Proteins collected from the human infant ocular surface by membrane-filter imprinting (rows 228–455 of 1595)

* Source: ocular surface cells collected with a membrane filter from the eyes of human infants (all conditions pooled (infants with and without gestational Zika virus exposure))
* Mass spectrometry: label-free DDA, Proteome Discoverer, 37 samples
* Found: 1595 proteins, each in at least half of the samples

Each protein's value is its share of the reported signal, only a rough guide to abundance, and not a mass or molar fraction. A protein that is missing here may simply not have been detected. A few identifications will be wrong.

228. PSCA Prostate stem cell antigen: 200 ppm, detected in 23 of 37
229. ANXA6 Annexin A6: 200 ppm
230. CEACAM5 Cell adhesion molecule CEACAM5: 200 ppm
231. PDLIM1 PDZ and LIM domain protein 1: 200 ppm
232. LDHB L-lactate dehydrogenase B chain: 200 ppm
233. YWHAQ 14-3-3 protein theta: 200 ppm
234. CDC42 Cell division control protein 42 homolog: 190 ppm
235. G6PD Glucose-6-phosphate 1-dehydrogenase: 190 ppm
236. SERPINB3 Serpin B3: 190 ppm
237. ITIH4 Inter-alpha-trypsin inhibitor heavy chain H4: 190 ppm
238. TMSB10 Thymosin beta-10: 190 ppm
239. SPRR1B Cornifin-B: 190 ppm
240. ANXA7 Annexin A7: 180 ppm
241. RAB11B Ras-related protein Rab-11B: 180 ppm
242. NCCRP1 F-box only protein 50: 180 ppm
243. H2BC18 Histone H2B type 2-F: 180 ppm
244. CTSG Cathepsin G: 180 ppm
245. RHOA Transforming protein RhoA: 180 ppm
246. CST3 Cystatin-C: 180 ppm
247. SOD1 Superoxide dismutase [Cu-Zn]: 180 ppm
248. PCBP1 Poly(rC)-binding protein 1: 170 ppm
249. IGHV3-74 Immunoglobulin heavy variable 3-74: 170 ppm
250. TCN1 Transcobalamin-1: 170 ppm
251. FLOT1 Flotillin-1: 170 ppm
252. EEF1G Elongation factor 1-gamma: 170 ppm
253. IGKV4-1 Immunoglobulin kappa variable 4-1: 170 ppm
254. MMP9 Matrix metalloproteinase-9: 170 ppm
255. HEBP2 Heme-binding protein 2: 170 ppm
256. ANPEP Aminopeptidase N: 170 ppm
257. GLRX Glutaredoxin-1: 170 ppm
258. HSP90B1 Endoplasmin: 160 ppm
259. ATP2A2 Sarcoplasmic/endoplasmic reticulum calcium ATPase 2: 160 ppm
260. PPP2R1A Serine/threonine-protein phosphatase 2A 65 kDa regulatory subunit A alpha isoform: 160 ppm
261. ASAH1 Acid ceramidase: 160 ppm
262. CEACAM7 Cell adhesion molecule CEACAM7: 160 ppm
263. TPT1 Translationally-controlled tumor protein: 160 ppm
264. MDH2 Malate dehydrogenase, mitochondrial: 160 ppm
265. NHERF1 Na(+)/H(+) exchange regulatory cofactor NHE-RF1: 160 ppm
266. WARS1 Tryptophan--tRNA ligase, cytoplasmic: 160 ppm
267. PPA1 Inorganic pyrophosphatase: 160 ppm
268. HNRNPA2B1 Heterogeneous nuclear ribonucleoproteins A2/B1: 160 ppm
269. ARPC2 Actin-related protein 2/3 complex subunit 2: 160 ppm
270. DIAPH1 Protein diaphanous homolog 1: 160 ppm
271. ARHGDIB Rho GDP-dissociation inhibitor 2: 160 ppm
272. GSTA1 Glutathione S-transferase A1: 160 ppm
273. PLTP Phospholipid transfer protein: 160 ppm
274. ARF1 ADP-ribosylation factor 1: 160 ppm
275. CD55 Complement decay-accelerating factor: 160 ppm
276. VTN Vitronectin: 150 ppm
277. STIP1 Stress-induced-phosphoprotein 1: 150 ppm
278. CCT2 T-complex protein 1 subunit beta: 150 ppm
279. CAPS Calcyphosin: 150 ppm
280. CD59 CD59 glycoprotein: 150 ppm
281. TLN1 Talin-1: 150 ppm
282. CAND1 Cullin-associated NEDD8-dissociated protein 1: 150 ppm
283. ARPC1B Actin-related protein 2/3 complex subunit 1B: 140 ppm
284. SFRP1 Secreted frizzled-related protein 1: 140 ppm
285. IGKV1-17 Immunoglobulin kappa variable 1-17: 140 ppm
286. PSMA7 Proteasome subunit alpha type-7: 140 ppm
287. STAT1 Signal transducer and activator of transcription 1-alpha/beta: 140 ppm
288. PRR27 Proline-rich protein 27: 140 ppm, detected in 36 of 37
289. RPLP2 Large ribosomal subunit protein P2: 140 ppm
290. RAC2 Ras-related C3 botulinum toxin substrate 2: 130 ppm
291. GMDS GDP-mannose 4,6 dehydratase: 130 ppm
292. AHCY Adenosylhomocysteinase: 130 ppm
293. ATP5F1A ATP synthase F(1) complex subunit alpha, mitochondrial: 130 ppm
294. EML2 Echinoderm microtubule-associated protein-like 2: 130 ppm
295. GSS Glutathione synthetase: 130 ppm
296. CST2 Cystatin-SA: 130 ppm
297. MIF Macrophage migration inhibitory factor: 130 ppm
298. CORO1A Coronin-1A: 130 ppm
299. TFF1 Trefoil factor 1: 130 ppm
300. MAPK1 Mitogen-activated protein kinase 1: 130 ppm
301. CRIP1 Cysteine-rich protein 1: 120 ppm
302. APRT Adenine phosphoribosyltransferase: 120 ppm
303. GPX1 Glutathione peroxidase 1: 120 ppm
304. CAPZB F-actin-capping protein subunit beta: 120 ppm
305. DSTN Destrin: 120 ppm
306. GPHN Gephyrin: 120 ppm, detected in 36 of 37
307. API5 Apoptosis inhibitor 5: 120 ppm
308. DYNC1H1 Cytoplasmic dynein 1 heavy chain 1: 120 ppm
309. HSPA4 Heat shock 70 kDa protein 4: 120 ppm
310. CCT4 T-complex protein 1 subunit delta: 120 ppm
311. PSMA6 Proteasome subunit alpha type-6: 120 ppm
312. NUCB1 Nucleobindin-1: 120 ppm
313. KPNB1 Importin subunit beta-1: 120 ppm
314. ATP6V1A V-type proton ATPase catalytic subunit A: 120 ppm
315. PTGES3 Prostaglandin E synthase 3: 120 ppm
316. IGHV3-15 Immunoglobulin heavy variable 3-15: 120 ppm
317. AMY1A Alpha-amylase 1: 120 ppm
318. PPIB Peptidyl-prolyl cis-trans isomerase B: 120 ppm
319. ALDH9A1 4-trimethylaminobutyraldehyde dehydrogenase: 120 ppm
320. GLO1 Lactoylglutathione lyase: 110 ppm
321. PSMA3 Proteasome subunit alpha type-3: 110 ppm
322. ABHD14B Putative protein-lysine deacylase ABHD14B: 110 ppm
323. PSMA5 Proteasome subunit alpha type-5: 110 ppm
324. CCT3 T-complex protein 1 subunit gamma: 110 ppm
325. EFHD2 EF-hand domain-containing protein D2: 110 ppm
326. IGLV3-10 Immunoglobulin lambda variable 3-10: 110 ppm
327. YWHAG 14-3-3 protein gamma: 110 ppm
328. PSMA1 Proteasome subunit alpha type-1: 110 ppm
329. DPP3 Dipeptidyl peptidase 3: 110 ppm
330. MSN Moesin: 110 ppm
331. SPTAN1 Spectrin alpha chain, non-erythrocytic 1: 110 ppm
332. NAPRT Nicotinate phosphoribosyltransferase: 100 ppm
333. GFPT1 Glutamine--fructose-6-phosphate aminotransferase [isomerizing] 1: 100 ppm
334. COMT Catechol O-methyltransferase: 100 ppm
335. PYGB Glycogen phosphorylase, brain form: 100 ppm
336. S100A10 Protein S100-A10: 100 ppm
337. FLG2 Filaggrin-2: 100 ppm
338. NSF Vesicle-fusing ATPase: 100 ppm
339. ATIC Bifunctional purine biosynthesis protein ATIC: 100 ppm
340. APOE Apolipoprotein E: 100 ppm
341. HMGB1 High mobility group protein B1: 99 ppm
342. UBA52 Ubiquitin-ribosomal protein eL40 fusion protein: 99 ppm
343. BLVRB Flavin reductase (NADPH): 98 ppm, detected in 36 of 37
344. CORO1B Coronin-1B: 97 ppm
345. TCP1 T-complex protein 1 subunit alpha: 97 ppm
346. CANX Calnexin: 96 ppm, detected in 36 of 37
347. CCT6A T-complex protein 1 subunit zeta: 96 ppm
348. RAN GTP-binding nuclear protein Ran: 96 ppm
349. SH3BGRL Adapter SH3BGRL: 96 ppm
350. COX5A Cytochrome c oxidase subunit 5A, mitochondrial: 95 ppm
351. AGT Angiotensinogen: 94 ppm
352. CTTN Src substrate cortactin: 93 ppm
353. TBCA Tubulin-specific chaperone A: 93 ppm
354. PSMB1 Proteasome subunit beta type-1: 93 ppm
355. GFUS GDP-L-fucose synthase: 91 ppm
356. HNRNPK Heterogeneous nuclear ribonucleoprotein K: 90 ppm
357. OTUB1 Ubiquitin thioesterase OTUB1: 90 ppm
358. FLNA Filamin-A: 90 ppm
359. HINT1 Adenosine 5'-monophosphoramidase HINT1: 89 ppm
360. PDLIM5 PDZ and LIM domain protein 5: 88 ppm
361. PFKL ATP-dependent 6-phosphofructokinase, liver type: 87 ppm
362. MX1 Interferon-induced GTP-binding protein Mx1: 87 ppm
363. TUBB Tubulin beta chain: 86 ppm
364. CTPS1 CTP synthase 1: 86 ppm
365. ACTR2 Actin-related protein 2: 86 ppm
366. TXNDC17 Thioredoxin domain-containing protein 17: 85 ppm
367. GANAB Neutral alpha-glucosidase AB: 85 ppm
368. AQP5 Aquaporin-5: 85 ppm
369. RPS18 Small ribosomal subunit protein uS13: 85 ppm
370. GOLM1 Golgi membrane protein 1: 84 ppm
371. IVL Involucrin: 84 ppm
372. NAGK N-acetyl-D-glucosamine kinase: 83 ppm
373. QSOX1 Sulfhydryl oxidase 1: 82 ppm
374. APOM Apolipoprotein M: 82 ppm
375. PDIA6 Protein disulfide-isomerase A6: 82 ppm
376. PGLS 6-phosphogluconolactonase: 82 ppm
377. KYNU Kynureninase: 82 ppm
378. PLEC Plectin: 82 ppm
379. ST13 Hsc70-interacting protein: 82 ppm
380. IGKV1-5 Immunoglobulin kappa variable 1-5: 82 ppm
381. PPP1CB Serine/threonine-protein phosphatase PP1-beta catalytic subunit: 81 ppm
382. GGCT Gamma-glutamylcyclotransferase: 81 ppm
383. GRHPR Glyoxylate reductase/hydroxypyruvate reductase: 80 ppm
384. IGHV1-69 Immunoglobulin heavy variable 1-69: 80 ppm
385. DDOST Dolichyl-diphosphooligosaccharide--protein glycosyltransferase 48 kDa subunit: 80 ppm, detected in 36 of 37
386. MTPN Myotrophin: 80 ppm
387. NIBAN2 Protein Niban 2: 80 ppm
388. HNRNPC Heterogeneous nuclear ribonucleoproteins C1/C2: 79 ppm
389. RPS12 Small ribosomal subunit protein eS12: 79 ppm
390. ATP1A1 Sodium/potassium-transporting ATPase subunit alpha-1: 78 ppm
391. RPS3 Small ribosomal subunit protein uS3: 77 ppm, detected in 36 of 37
392. RPSA Small ribosomal subunit protein uS2: 77 ppm
393. PGM1 Phosphoglucomutase-1: 77 ppm
394. CRYM Ketimine reductase mu-crystallin: 77 ppm
395. APMAP Adipocyte plasma membrane-associated protein: 76 ppm
396. RAB7A Ras-related protein Rab-7a: 76 ppm
397. IGLV1-51 Immunoglobulin lambda variable 1-51: 75 ppm
398. SERPINA6 Corticosteroid-binding globulin: 74 ppm, detected in 35 of 37
399. YWHAH 14-3-3 protein eta: 73 ppm
400. GBP1 Guanylate-binding protein 1: 73 ppm
401. LANCL1 Glutathione S-transferase LANCL1: 72 ppm
402. TXNL1 Thioredoxin-like protein 1: 71 ppm
403. EIF3I Eukaryotic translation initiation factor 3 subunit I: 71 ppm
404. FTH1 Ferritin heavy chain: 70 ppm
405. RAB2A Ras-related protein Rab-2A: 70 ppm
406. CCT5 T-complex protein 1 subunit epsilon: 70 ppm
407. UPK3BL1 Uroplakin-3b-like protein 1: 70 ppm
408. MUC16 Mucin-16: 70 ppm
409. PDXK Pyridoxal kinase: 70 ppm
410. PYCARD Apoptosis-associated speck-like protein containing a CARD: 69 ppm
411. ANG Angiogenin: 69 ppm
412. ADH5 Alcohol dehydrogenase class-3: 69 ppm
413. CASP14 Caspase-14: 69 ppm
414. STOM Stomatin: 69 ppm
415. PTGR1 Prostaglandin reductase 1: 69 ppm
416. HNRNPA1 Heterogeneous nuclear ribonucleoprotein A1: 69 ppm
417. HNRNPD Heterogeneous nuclear ribonucleoprotein D0: 68 ppm
418. GLUL Glutamine synthetase: 68 ppm
419. CCT7 T-complex protein 1 subunit eta: 67 ppm
420. GART Trifunctional purine biosynthetic protein adenosine-3: 66 ppm
421. RPS9 Small ribosomal subunit protein uS4: 66 ppm
422. FLNB Filamin-B: 65 ppm
423. CTSC Dipeptidyl peptidase 1: 65 ppm
424. RPL12 Large ribosomal subunit protein uL11: 64 ppm
425. MNDA Myeloid cell nuclear differentiation antigen: 64 ppm
426. PREP Prolyl endopeptidase: 64 ppm
427. IGHV6-1 Immunoglobulin heavy variable 6-1: 63 ppm
428. IGLV1-40 Immunoglobulin lambda variable 1-40: 63 ppm
429. DNM2 Dynamin-2: 62 ppm
430. ARPC5 Actin-related protein 2/3 complex subunit 5: 62 ppm
431. KRT77 Keratin, type II cytoskeletal 1b: 61 ppm
432. CALML3 Calmodulin-like protein 3: 61 ppm
433. CYFIP1 Cytoplasmic FMR1-interacting protein 1: 61 ppm
434. ABRACL Costars family protein ABRACL: 60 ppm
435. IGHV1-2 Immunoglobulin heavy variable 1-2: 60 ppm
436. ALDH7A1 Alpha-aminoadipic semialdehyde dehydrogenase: 60 ppm
437. PAFAH1B2 Platelet-activating factor acetylhydrolase IB subunit alpha2: 60 ppm
438. PSMB3 Proteasome subunit beta type-3: 59 ppm
439. VDAC1 Non-selective voltage-gated ion channel VDAC1: 59 ppm, detected in 35 of 37
440. SERPINB2 Plasminogen activator inhibitor 2: 58 ppm
441. SHMT1 Serine hydroxymethyltransferase, cytosolic: 58 ppm
442. HSPE1 10 kDa heat shock protein, mitochondrial: 58 ppm, detected in 36 of 37
443. IGLV3-27 Immunoglobulin lambda variable 3-27: 58 ppm
444. CST5 Cystatin-D: 58 ppm, detected in 34 of 37
445. XDH Xanthine dehydrogenase/oxidase: 58 ppm
446. RAD23B UV excision repair protein RAD23 homolog B: 58 ppm
447. CAMP Cathelicidin antimicrobial peptide: 57 ppm
448. SET Protein SET: 57 ppm
449. DCTN2 Dynactin subunit 2: 57 ppm
450. CRYZ Quinone oxidoreductase: 57 ppm
451. PEPD Xaa-Pro dipeptidase: 56 ppm
452. H3BN98 40S ribosomal protein S15a: 56 ppm
453. TSN Translin: 56 ppm
454. DYNLL1 Dynein light chain 1, cytoplasmic: 56 ppm
455. APEH Acylamino-acid-releasing enzyme: 56 ppm